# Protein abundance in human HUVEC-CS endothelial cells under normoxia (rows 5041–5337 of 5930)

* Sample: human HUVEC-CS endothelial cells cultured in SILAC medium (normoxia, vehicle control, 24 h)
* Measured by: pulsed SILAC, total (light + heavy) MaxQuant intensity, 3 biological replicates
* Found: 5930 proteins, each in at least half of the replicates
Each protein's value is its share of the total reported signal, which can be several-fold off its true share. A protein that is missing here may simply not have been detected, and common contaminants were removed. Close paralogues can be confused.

OCLN (Occludin): 1.4 ppm, found in 2 of 3; PKN1 (Serine/threonine-protein kinase N1): 1.4 ppm, found in 2 of 3; LIAS (Lipoyl synthase, mitochondrial): 1.4 ppm, found in 2 of 3; ZNF98/ZNF492 (Zinc finger protein 98): 1.4 ppm; POLB (DNA polymerase beta): 1.4 ppm; RBM45 (RNA-binding protein 45): 1.4 ppm; SENP1 (Sentrin-specific protease 1): 1.4 ppm; L1CAM (Neural cell adhesion molecule L1): 1.4 ppm, found in 2 of 3; ZMIZ2 (Zinc finger MIZ domain-containing protein 2): 1.4 ppm, found in 2 of 3.
LENG8 (Leukocyte receptor cluster member 8): 1.4 ppm; SSH3 (Protein phosphatase Slingshot homolog 3): 1.4 ppm; ERMP1 (Endoplasmic reticulum metallopeptidase 1): 1.4 ppm, found in 2 of 3; SLC35A4 (SLC35A4 upstream open reading frame protein): 1.4 ppm; LRRC14 (Leucine-rich repeat-containing protein 14): 1.4 ppm; BCL7C (B-cell CLL/lymphoma 7 protein family member C): 1.4 ppm; STK11 (Serine/threonine-protein kinase STK11): 1.4 ppm; TRMT13 (tRNA:m(4)X modification enzyme TRM13 homolog): 1.4 ppm, found in 2 of 3; KIF18B (Kinesin-like protein KIF18B): 1.4 ppm.
FASTKD3 (FAST kinase domain-containing protein 3, mitochondrial): 1.4 ppm; WWTR1 (WW domain-containing transcription regulator protein 1): 1.4 ppm, found in 2 of 3; TAB3 (TGF-beta-activated kinase 1 and MAP3K7-binding protein 3): 1.4 ppm; MAP3K2 (Mitogen-activated protein kinase kinase kinase 2): 1.4 ppm, found in 2 of 3; AP4M1 (AP-4 complex subunit mu-1): 1.4 ppm; NKIRAS1 (NF-kappa-B inhibitor-interacting Ras-like protein 1): 1.4 ppm; KATNA1 (Katanin p60 ATPase-containing subunit A1): 1.4 ppm; RIT1 (GTP-binding protein Rit1): 1.4 ppm; PAPOLG (Poly(A) polymerase gamma): 1.4 ppm.
AMD1 (S-adenosylmethionine decarboxylase proenzyme): 1.4 ppm; THG1L (Probable tRNA(His) guanylyltransferase): 1.4 ppm; CENPT (Centromere protein T): 1.4 ppm; OSBPL6 (Oxysterol-binding protein-related protein 6): 1.4 ppm, found in 2 of 3; C8orf82 (UPF0598 protein C8orf82): 1.4 ppm, found in 2 of 3; KATNB1 (Katanin p80 WD40 repeat-containing subunit B1): 1.4 ppm; LAMB3 (Laminin subunit beta-3): 1.3 ppm, found in 2 of 3; GPN3 (GPN-loop GTPase 3): 1.3 ppm; HDAC3 (Histone deacetylase 3): 1.3 ppm.
HAUS5 (HAUS augmin-like complex subunit 5): 1.3 ppm, found in 2 of 3; PHC1 (Polyhomeotic-like protein 1): 1.3 ppm, found in 2 of 3; DAGLB (Diacylglycerol lipase-beta): 1.3 ppm; SMYD3 (Histone-lysine N-methyltransferase SMYD3): 1.3 ppm; COG8 (Conserved oligomeric Golgi complex subunit 8): 1.3 ppm; PARG (Poly(ADP-ribose) glycohydrolase): 1.3 ppm, found in 2 of 3; ELL (RNA polymerase II elongation factor ELL): 1.3 ppm, found in 2 of 3; TFDP1 (Transcription factor Dp-1): 1.3 ppm; TMUB2 (Transmembrane and ubiquitin-like domain-containing protein 2): 1.3 ppm.
CREB1 (Cyclic AMP-responsive element-binding protein 1): 1.3 ppm, found in 2 of 3; RAD9A (Cell cycle checkpoint control protein RAD9A): 1.3 ppm, found in 2 of 3; CNOT6 (CCR4-NOT transcription complex subunit 6): 1.3 ppm; HPS3 (BLOC-2 complex member HPS3): 1.3 ppm; POFUT2 (GDP-fucose protein O-fucosyltransferase 2): 1.3 ppm; MCL1 (Induced myeloid leukemia cell differentiation protein Mcl-1): 1.3 ppm; ACTR8 (Actin-related protein 8): 1.3 ppm, found in 2 of 3; DGCR8 (Microprocessor complex subunit DGCR8): 1.3 ppm; FCSK (L-fucose kinase): 1.3 ppm, found in 2 of 3.
MYO5B (Unconventional myosin-Vb): 1.3 ppm, found in 2 of 3; LIN9 (Protein lin-9 homolog): 1.3 ppm, found in 2 of 3; KATNAL1 (Katanin p60 ATPase-containing subunit A-like 1): 1.3 ppm, found in 2 of 3; ICE1 (Little elongation complex subunit 1): 1.3 ppm; HSCB (Iron-sulfur cluster co-chaperone protein HscB): 1.3 ppm, found in 2 of 3; NPAT (Protein NPAT): 1.3 ppm; HERC2 (E3 ubiquitin-protein ligase HERC2): 1.3 ppm; PANK3 (Pantothenate kinase 3): 1.3 ppm, found in 2 of 3; ANO10 (Anoctamin-10): 1.3 ppm.
TAOK2 (Serine/threonine-protein kinase TAO2): 1.3 ppm, found in 2 of 3; SMC6 (Structural maintenance of chromosomes protein 6): 1.3 ppm; CEMIP2 (Cell surface hyaluronidase CEMIP2): 1.3 ppm; ASB3 (Ankyrin repeat and SOCS box protein 3): 1.3 ppm; LDLRAP1 (Low density lipoprotein receptor adapter protein 1): 1.3 ppm, found in 2 of 3; GALNT1 (Polypeptide N-acetylgalactosaminyltransferase 1): 1.3 ppm; C6orf120 (UPF0669 protein C6orf120): 1.3 ppm, found in 2 of 3; MAP3K3 (Mitogen-activated protein kinase kinase kinase 3): 1.3 ppm, found in 2 of 3; RINT1 (RAD50-interacting protein 1): 1.3 ppm.
ZNF451 (E3 SUMO-protein ligase ZNF451): 1.3 ppm, found in 2 of 3; RSBN1L (Lysine-specific demethylase RSBN1L): 1.3 ppm; UTP11 (Probable U3 small nucleolar RNA-associated protein 11): 1.3 ppm; COQ8A (Atypical kinase COQ8A, mitochondrial): 1.3 ppm; VEZF1 (Vascular endothelial zinc finger 1): 1.3 ppm; MRTFA (Myocardin-related transcription factor A): 1.3 ppm; LMCD1 (LIM and cysteine-rich domains protein 1): 1.3 ppm, found in 2 of 3; NBR1 (Next to BRCA1 gene 1 protein): 1.3 ppm; PIGG (GPI ethanolamine phosphate transferase 2, catalytic subunit): 1.3 ppm.
STX6 (Syntaxin-6): 1.3 ppm, found in 2 of 3; STAG1 (Cohesin subunit SA-1): 1.3 ppm; RBM24/RBM38 (RNA-binding protein 24): 1.3 ppm, found in 2 of 3; NOL12 (Nucleolar protein 12): 1.3 ppm, found in 2 of 3; WDCP (WD repeat and coiled-coil-containing protein): 1.3 ppm; FANCA (Fanconi anemia group A protein): 1.3 ppm, found in 2 of 3; SPRTN (DNA-dependent metalloprotease SPRTN): 1.3 ppm; TUSC2 (Tumor suppressor candidate 2): 1.3 ppm, found in 2 of 3; TNFAIP1 (BTB/POZ domain-containing adapter for CUL3-mediated RhoA degradation protein 2): 1.3 ppm.
COX19 (Cytochrome c oxidase assembly protein COX19): 1.3 ppm; BLTP3A (Bridge-like lipid transfer protein family member 3A): 1.2 ppm, found in 2 of 3; USP32 (Ubiquitin carboxyl-terminal hydrolase 32): 1.2 ppm; CDC42EP2 (Cdc42 effector protein 2): 1.2 ppm, found in 2 of 3; GJC1 (Gap junction gamma-1 protein): 1.2 ppm, found in 2 of 3; DESI2 (Deubiquitinase DESI2): 1.2 ppm; MTG1 (Mitochondrial ribosome-associated GTPase 1): 1.2 ppm, found in 2 of 3; UEVLD (Ubiquitin-conjugating enzyme E2 variant 3): 1.2 ppm, found in 2 of 3; MYO1D (Unconventional myosin-Id): 1.2 ppm.
CAPN5 (Calpain-5): 1.2 ppm; SCPEP1 (Retinoid-inducible serine carboxypeptidase): 1.2 ppm; SIPA1 (Signal-induced proliferation-associated protein 1): 1.2 ppm; EIF4EBP2 (Eukaryotic translation initiation factor 4E-binding protein 2): 1.2 ppm, found in 2 of 3; DHX35 (Probable ATP-dependent RNA helicase DHX35): 1.2 ppm; CD109 (CD109 antigen): 1.2 ppm; SLBP (Histone RNA hairpin-binding protein): 1.2 ppm; NDUFB7 (NADH dehydrogenase [ubiquinone] 1 beta subcomplex subunit 7): 1.2 ppm; HTATIP2 (Protein HTATIP2): 1.2 ppm.
UBE2B (Ubiquitin-conjugating enzyme E2 B): 1.2 ppm; CEP44 (Centrosomal protein of 44 kDa): 1.2 ppm, found in 2 of 3; CPPED1 (Serine/threonine-protein phosphatase CPPED1): 1.2 ppm, found in 2 of 3; RPUSD3 (Mitochondrial mRNA pseudouridine synthase RPUSD3): 1.2 ppm; MADD (MAP kinase-activating death domain protein): 1.2 ppm; ZC3H8 (Zinc finger CCCH domain-containing protein 8): 1.2 ppm; CNOT8 (CCR4-NOT transcription complex subunit 8): 1.2 ppm, found in 2 of 3; NEPRO (Nucleolus and neural progenitor protein): 1.2 ppm, found in 2 of 3; MED19 (Mediator of RNA polymerase II transcription subunit 19): 1.2 ppm, found in 2 of 3.
SGO1 (Shugoshin 1): 1.2 ppm; PPL (Periplakin): 1.2 ppm; NAV1 (Neuron navigator 1): 1.2 ppm; PRKAG2 (5'-AMP-activated protein kinase subunit gamma-2): 1.2 ppm, found in 2 of 3; PUSL1 (tRNA pseudouridine synthase-like 1): 1.2 ppm; ZCCHC7 (Zinc finger CCHC domain-containing protein 7): 1.2 ppm, found in 2 of 3; RXRA/RXRG/RXRB (Retinoic acid receptor RXR-alpha): 1.2 ppm; FAM110A (Protein FAM110A): 1.2 ppm, found in 2 of 3; AP4S1 (AP-4 complex subunit sigma-1): 1.2 ppm.
CDC45 (Cell division control protein 45 homolog): 1.2 ppm; STAP2 (Signal-transducing adaptor protein 2): 1.2 ppm, found in 2 of 3; DNAJB14 (DnaJ homolog subfamily B member 14): 1.2 ppm; RAB33B/RAB33A (Ras-related protein Rab-33B): 1.2 ppm, found in 2 of 3; SMG5 (Nonsense-mediated mRNA decay factor SMG5): 1.2 ppm; YEATS4 (YEATS domain-containing protein 4): 1.2 ppm, found in 2 of 3; KCT2 (Keratinocyte-associated transmembrane protein 2): 1.2 ppm, found in 2 of 3; PLCB4 (1-phosphatidylinositol 4,5-bisphosphate phosphodiesterase beta-4): 1.2 ppm; PPP1R13B (Apoptosis-stimulating of p53 protein 1): 1.2 ppm.
VTI1A (Vesicle transport through interaction with t-SNAREs homolog 1A): 1.2 ppm; BACH1 (Transcription regulator protein BACH1): 1.2 ppm, found in 2 of 3; SP2 (Transcription factor Sp2): 1.2 ppm; RNF5 (E3 ubiquitin-protein ligase RNF5): 1.2 ppm; OGFOD2 (2-oxoglutarate and iron-dependent oxygenase domain-containing protein 2): 1.2 ppm, found in 2 of 3; RPGRIP1L (Protein fantom): 1.2 ppm; XRCC3 (DNA repair protein XRCC3): 1.2 ppm; NUAK2 (NUAK family SNF1-like kinase 2): 1.2 ppm, found in 2 of 3; CSNK1E (Casein kinase I isoform epsilon): 1.2 ppm.
USF1 (Upstream stimulatory factor 1): 1.2 ppm, found in 2 of 3; AVEN (Cell death regulator Aven): 1.2 ppm; TTC19 (Tetratricopeptide repeat protein 19, mitochondrial): 1.2 ppm, found in 2 of 3; NKTR (NK-tumor recognition protein): 1.2 ppm, found in 2 of 3; KLHL11 (Kelch-like protein 11): 1.2 ppm, found in 2 of 3; CHST7 (Carbohydrate sulfotransferase 7): 1.2 ppm, found in 2 of 3; TMEM115 (Transmembrane protein 115): 1.2 ppm, found in 2 of 3; RTN4IP1 (NAD(P)H oxidoreductase RTN4IP1, mitochondrial): 1.2 ppm; RNASEH1 (Ribonuclease H1): 1.2 ppm, found in 2 of 3.
MACO1 (Macoilin): 1.2 ppm, found in 2 of 3; DLG5 (Disks large homolog 5): 1.2 ppm; PLEKHG3 (Pleckstrin homology domain-containing family G member 3): 1.2 ppm; UXS1 (UDP-glucuronic acid decarboxylase 1): 1.2 ppm, found in 2 of 3; NGRN (Neugrin): 1.2 ppm; RFWD3 (E3 ubiquitin-protein ligase RFWD3): 1.2 ppm, found in 2 of 3; TAMM41 (Phosphatidate cytidylyltransferase, mitochondrial): 1.2 ppm, found in 2 of 3; WASF1 (Actin-binding protein WASF1): 1.2 ppm, found in 2 of 3; ORC1 (Origin recognition complex subunit 1): 1.1 ppm.
VANGL1 (Vang-like protein 1): 1.1 ppm; LGALS7 (Galectin-7): 1.1 ppm, found in 2 of 3; SIRT3 (NAD-dependent protein deacetylase sirtuin-3, mitochondrial): 1.1 ppm; GBA1 (Lysosomal acid glucosylceramidase): 1.1 ppm, found in 2 of 3; TAF5 (Transcription initiation factor TFIID subunit 5): 1.1 ppm, found in 2 of 3; NT5DC3 (5'-nucleotidase domain-containing protein 3): 1.1 ppm, found in 2 of 3; ACSS1 (Acetyl-coenzyme A synthetase 2-like, mitochondrial): 1.1 ppm, found in 2 of 3; PPP1R35 (Protein phosphatase 1 regulatory subunit 35): 1.1 ppm, found in 2 of 3; DNAL1 (Dynein axonemal light chain 1): 1.1 ppm, found in 2 of 3.
GFPT2 (Glutamine--fructose-6-phosphate aminotransferase [isomerizing] 2): 1.1 ppm; CCDC88C (Protein Daple): 1.1 ppm, found in 2 of 3; WDR76 (WD repeat-containing protein 76): 1.1 ppm, found in 2 of 3; PARP10 (Protein mono-ADP-ribosyltransferase PARP10): 1.1 ppm; SDF2 (Stromal cell-derived factor 2): 1.1 ppm; CCDC186 (Coiled-coil domain-containing protein 186): 1.1 ppm, found in 2 of 3; RABL3 (Rab-like protein 3): 1.1 ppm; GDAP2 (Ganglioside-induced differentiation-associated protein 2): 1.1 ppm; SLC38A1 (Sodium-coupled neutral amino acid symporter 1): 1.1 ppm.
LYSMD3 (LysM and putative peptidoglycan-binding domain-containing protein 3): 1.1 ppm; C1D (Nuclear nucleic acid-binding protein C1D): 1.1 ppm; CEP20 (Centrosomal protein 20): 1.1 ppm, found in 2 of 3; ZBTB2 (Zinc finger and BTB domain-containing protein 2): 1.1 ppm, found in 2 of 3; TRMT2B (tRNA (uracil-5-)-methyltransferase homolog B): 1.1 ppm, found in 2 of 3; SMC5 (Structural maintenance of chromosomes protein 5): 1.1 ppm; BPHL (Serine hydrolase BPHL): 1.1 ppm, found in 2 of 3; FADS3 (Fatty acid desaturase 3): 1.1 ppm; FBXO28 (F-box only protein 28): 1.1 ppm.
SUDS3 (Sin3 histone deacetylase corepressor complex component SDS3): 1.1 ppm, found in 2 of 3; RUNX1 (Runt-related transcription factor 1): 1.1 ppm; CRTC1 (CREB-regulated transcription coactivator 1): 1.1 ppm, found in 2 of 3; PCCA (Propionyl-CoA carboxylase alpha chain, mitochondrial): 1.1 ppm, found in 2 of 3; GTF2H4 (General transcription factor IIH subunit 4): 1.1 ppm, found in 2 of 3; EEFSEC (Selenocysteine-specific elongation factor): 1.1 ppm; SACS (Sacsin): 1.1 ppm; ABCB1 (ATP-dependent translocase ABCB1): 1.1 ppm; INPP4A (Inositol polyphosphate-4-phosphatase type I A): 1.1 ppm, found in 2 of 3.
INTS6 (Integrator complex subunit 6): 1.1 ppm; RBPJ (Recombining binding protein suppressor of hairless): 1.1 ppm; ETFDH (Electron transfer flavoprotein-ubiquinone oxidoreductase, mitochondrial): 1.1 ppm; DFFB (DNA fragmentation factor subunit beta): 1.1 ppm, found in 2 of 3; MAN2B2 (Epididymis-specific alpha-mannosidase): 1.1 ppm; SIRT1 (NAD-dependent protein deacetylase sirtuin-1): 1.1 ppm, found in 2 of 3; CNNM4 (Metal transporter CNNM4): 1.1 ppm; RALGAPA2 (Ral GTPase-activating protein subunit alpha-2): 1.1 ppm; CNPY4 (Protein canopy homolog 4): 1.1 ppm.
NAB2 (NGFI-A-binding protein 2): 1.1 ppm; DYNC2I2 (Cytoplasmic dynein 2 intermediate chain 2): 1.1 ppm; PPDPF (Pancreatic progenitor cell differentiation and proliferation factor): 1.1 ppm, found in 2 of 3; STX17 (Syntaxin-17): 1.1 ppm; TTYH3 (Protein tweety homolog 3): 1.1 ppm; MED13 (Mediator of RNA polymerase II transcription subunit 13): 1.1 ppm; RAPGEF6 (Rap guanine nucleotide exchange factor 6): 1.1 ppm; DDX11 (ATP-dependent DNA helicase DDX11): 1.1 ppm, found in 2 of 3; SLC44A1 (Choline transporter-like protein 1): 1.1 ppm, found in 2 of 3.
KHDC4 (KH homology domain-containing protein 4): 1.1 ppm; FCHO2 (F-BAR domain only protein 2): 1 ppm; KIAA0930 (Uncharacterized protein KIAA0930): 1 ppm, found in 2 of 3; ZMYND8 (Protein kinase C-binding protein 1): 1 ppm; GORASP1 (Golgi reassembly-stacking protein 1): 1 ppm, found in 2 of 3; MED22 (Mediator of RNA polymerase II transcription subunit 22): 1 ppm; MYCBP2 (E3 ubiquitin-protein ligase MYCBP2): 1 ppm; TMEM223 (Transmembrane protein 223): 1 ppm, found in 2 of 3; THAP11 (THAP domain-containing protein 11): 1 ppm, found in 2 of 3.
IFT56 (Intraflagellar transport protein 56): 1 ppm; ELF1 (ETS-related transcription factor Elf-1): 1 ppm; ECSIT (Evolutionarily conserved signaling intermediate in Toll pathway, mitochondrial): 1 ppm, found in 2 of 3; ROBO1 (Roundabout homolog 1): 1 ppm; CIAO2A (Cytosolic iron-sulfur assembly component 2A): 1 ppm, found in 2 of 3; ARID1B (AT-rich interactive domain-containing protein 1B): 1 ppm; NEURL4 (Neuralized-like protein 4): 1 ppm, found in 2 of 3; MAP3K4 (Mitogen-activated protein kinase kinase kinase 4): 1 ppm, found in 2 of 3; ISCA1 (Iron-sulfur cluster assembly 1 homolog, mitochondrial): 1 ppm, found in 2 of 3.
TNIP2 (TNFAIP3-interacting protein 2): 1 ppm, found in 2 of 3; CCND1 (G1/S-specific cyclin-D1): 1 ppm; PNPLA2 (Patatin-like phospholipase domain-containing protein 2): 1 ppm, found in 2 of 3; AUH (Methylglutaconyl-CoA hydratase, mitochondrial): 1 ppm, found in 2 of 3; CTH (Cystathionine gamma-lyase): 1 ppm; NFIC (Nuclear factor 1 C-type): 1 ppm, found in 2 of 3; TAF2 (Transcription initiation factor TFIID subunit 2): 1 ppm, found in 2 of 3; NFRKB (Nuclear factor related to kappa-B-binding protein): 1 ppm; CTDSP1 (Carboxy-terminal domain RNA polymerase II polypeptide A small phosphatase 1): 1 ppm.
MITD1 (MIT domain-containing protein 1): 1 ppm, found in 2 of 3; DCAKD (Dephospho-CoA kinase domain-containing protein): 1 ppm, found in 2 of 3; FSD1 (Fibronectin type III and SPRY domain-containing protein 1): 1 ppm, found in 2 of 3; SH2D5 (SH2 domain-containing protein 5): 1 ppm; SEC14L1 (SEC14-like protein 1): 1 ppm, found in 2 of 3; CAMKK2 (Calcium/calmodulin-dependent protein kinase kinase 2): 1 ppm, found in 2 of 3; PPCDC (Phosphopantothenoylcysteine decarboxylase): 1 ppm; QPCTL (Glutaminyl-peptide cyclotransferase-like protein): 1 ppm, found in 2 of 3; SMG7 (Nonsense-mediated mRNA decay factor SMG7): 1 ppm, found in 2 of 3.
POLR3G (DNA-directed RNA polymerase III subunit RPC7): 0.99 ppm, found in 2 of 3; FOXO3 (Forkhead box protein O3): 0.99 ppm; GRK6 (G protein-coupled receptor kinase 6): 0.99 ppm; TBC1D20 (TBC1 domain family member 20): 0.98 ppm, found in 2 of 3; MIOS (GATOR2 complex protein MIOS): 0.98 ppm, found in 2 of 3; NR2C1 (Nuclear receptor subfamily 2 group C member 1): 0.98 ppm, found in 2 of 3; INIP (SOSS complex subunit C): 0.98 ppm, found in 2 of 3; RAB24 (Ras-related protein Rab-24): 0.98 ppm, found in 2 of 3; HELZ (Probable helicase with zinc finger domain): 0.97 ppm.
ABCC4 (ATP-binding cassette sub-family C member 4): 0.97 ppm, found in 2 of 3; C19orf47 (Uncharacterized protein C19orf47): 0.97 ppm, found in 2 of 3; RBM15B (Putative RNA-binding protein 15B): 0.97 ppm, found in 2 of 3; AKAP17A (A-kinase anchor protein 17A): 0.96 ppm; KRIT1 (Krev interaction trapped protein 1): 0.96 ppm, found in 2 of 3; KCTD2 (BTB/POZ domain-containing protein KCTD2): 0.96 ppm; NAV3 (Neuron navigator 3): 0.96 ppm; SAMD1 (Sterile alpha motif domain-containing protein 1): 0.96 ppm; SRSF8 (Serine/arginine-rich splicing factor 8): 0.96 ppm.
ENTR1 (Endosome-associated-trafficking regulator 1): 0.96 ppm, found in 2 of 3; CHM (Rab proteins geranylgeranyltransferase component A 1): 0.96 ppm; MITF (Microphthalmia-associated transcription factor): 0.95 ppm; KDM3A (Lysine-specific demethylase 3A): 0.95 ppm; CBLL1 (E3 ubiquitin-protein ligase Hakai): 0.95 ppm; MFSD10 (Major facilitator superfamily domain-containing protein 10): 0.95 ppm; NAT14 (Probable N-acetyltransferase 14): 0.95 ppm; NKAP (NF-kappa-B-activating protein): 0.95 ppm; TMED2 (Transmembrane emp24 domain-containing protein 2): 0.94 ppm, found in 2 of 3.
CAMLG (Guided entry of tail-anchored proteins factor CAMLG): 0.94 ppm; R3HCC1L (Coiled-coil domain-containing protein R3HCC1L): 0.94 ppm, found in 2 of 3; LGMN (Legumain): 0.94 ppm; KANSL3 (KAT8 regulatory NSL complex subunit 3): 0.94 ppm, found in 2 of 3; EHHADH (Peroxisomal bifunctional enzyme): 0.94 ppm, found in 2 of 3; PAXIP1 (PAX-interacting protein 1): 0.94 ppm; RIOK3 (Serine/threonine-protein kinase RIO3): 0.94 ppm, found in 2 of 3; DONSON (Protein downstream neighbor of Son): 0.94 ppm, found in 2 of 3; NSRP1 (Nuclear speckle splicing regulatory protein 1): 0.93 ppm, found in 2 of 3.
PRR14L (Protein PRR14L): 0.93 ppm, found in 2 of 3; DCTN6 (Dynactin subunit 6): 0.93 ppm, found in 2 of 3; SLC11A2 (Natural resistance-associated macrophage protein 2): 0.93 ppm, found in 2 of 3; RBCK1 (RanBP-type and C3HC4-type zinc finger-containing protein 1): 0.93 ppm, found in 2 of 3; KDM4A (Lysine-specific demethylase 4A): 0.93 ppm, found in 2 of 3; DNA2 (DNA replication ATP-dependent helicase/nuclease DNA2): 0.93 ppm, found in 2 of 3; DCAF6 (DDB1- and CUL4-associated factor 6): 0.93 ppm, found in 2 of 3; APLP2 (Amyloid beta precursor like protein 2): 0.92 ppm, found in 2 of 3; CSNK1G3 (Casein kinase I isoform gamma-3): 0.92 ppm.